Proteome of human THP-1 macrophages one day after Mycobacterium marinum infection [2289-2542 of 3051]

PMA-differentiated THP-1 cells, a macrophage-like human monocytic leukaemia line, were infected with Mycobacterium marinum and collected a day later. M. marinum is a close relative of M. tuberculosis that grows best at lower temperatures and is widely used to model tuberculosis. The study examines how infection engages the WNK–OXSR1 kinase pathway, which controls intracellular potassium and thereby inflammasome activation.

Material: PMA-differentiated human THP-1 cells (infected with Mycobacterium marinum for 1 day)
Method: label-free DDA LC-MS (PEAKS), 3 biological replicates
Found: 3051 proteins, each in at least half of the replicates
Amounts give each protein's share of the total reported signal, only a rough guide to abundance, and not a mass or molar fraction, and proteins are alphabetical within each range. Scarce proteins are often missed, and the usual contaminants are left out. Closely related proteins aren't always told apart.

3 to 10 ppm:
AAMP
AASDHPPT
ABCF3
ADGRE2
ADO
AKAP8
ALDH5A1
ALG5
APIP
ARGLU1
ARID1A
ARMC1
ARPC1A
ARSB
ASL
ASPSCR1
ATP1B1
B3GAT3
B4GALT1
BABAM2
BAZ1A
BRCC3
BST1
C5orf22
C8orf82
CAP2
CBS
CCDC88A
CCDC97
CDK1
CELF1
CHAMP1
CHD1L
CHMP1A
CKAP4
CKB
CLIP2
CNOT3
COA7
COMMD8
COX7A2L
CPOX
CPSF1
CRYZ
CRYZL1
CTNNA1
DARS2
DCAF8
DHODH
DHRS4
DHX30
DIAPH2
DNAJB6
DNAJC1
DNAJC13
DNAJC9
DNTTIP2
DOP1B
DSTN
DUS3L
DYNC1LI2
EDC3
EIF2B3
EIF4G3
ELMO1
EMC2
EPS8
EXOSC4
FAM107B
FAM114A2
FAM20C
FAM98B
FGD3
FYTTD1
GABARAP
GAMT
GGH
GHITM
GID8
GIPC3
GLYR1
GOLM2
GOSR2
GPX4
GSTM3
H6PD
HEATR1
HMGA2
HSDL2
HSPA14
IDH3G
IGBP1
ILKAP
IRS2
JMJD6
JUNB
KDM1A
KDM3B
KIAA2013
KIF2A
KPNA1
KRR1
LANCL2
LDHAL6B
LILRB4
LTV1
LUZP1
LYAR
LYRM7
LZIC
MAD1L1
MAFB
MAGT1
MAK16
MAN1A1
MAN2A1
MAP2K4
MARCHF5
MBD3
MED15
MEF2C
MIA3
MRC2
MRPL3
MRPL39
MRPL4
MRPL43
MRPL44
MRPL45
MRPL47
MRPS27
MRPS31
MRPS34
MYH2
MYH4
NAT1
NCK1
NDUFB1
NDUFS5
NHERF1
NIF3L1
NIFK
NIPBL
NOC3L
NUP88
NXN
OGFRL1
OPTN
OS9
OTUD6B
PAG1
PAK1
PDCD4
PDE12
PDXDC1
PEX14
PIK3CD
PIP4P1
PLCB2
PLCB3
PLEKHO1
PLS3
POFUT1
PPM1B
PPM1F
PPP1R12A
PPP1R8
PPP2R5C
PPP4R1
PPP5C
PPP6R2
PRKRA
PSME3IP1
PTCD3
PTGR1
PTP4A2
PYCR2
QDPR
RABGGTB
RANBP9
RAPGEF1
RBM22
RBM26
RBM27
REEP3
RNF31
ROCK2
RRP8
RUNDC3B
SAFB2
SAMSN1
SARS2
SCAF8
SCO1
SDHC
SERPINI1
SETD3
SH3GLB2
SMCHD1
SNAPIN
SPART
SPI1
SPRY2
SPTLC1
SRA1
SRP19
STAM2
STRN4
STUB1
STX16
SYMPK
TACC1
TACO1
TBC1D13
TBK1
TCF25
TDRD7
TEX264
THEMIS2
THOC6
TJAP1
TM9SF4
TMEM214
TOMM5
TOR1A
TOR2A
TRIM26
TRIM56
TRIP4
TTC1
TUBB2B
TXNIP
UBE2H
UBE4A
UBL7
UBLCP1
UBQLN4
UPF2
USP9X
UTP14A
VPS36
VPS37B
VPS45
WASHC4
WDR33
WDR36
WDR81
WDR91
WTAP
YIPF5
ZC3H11A
ZC3H14
ZMIZ2
ZNF638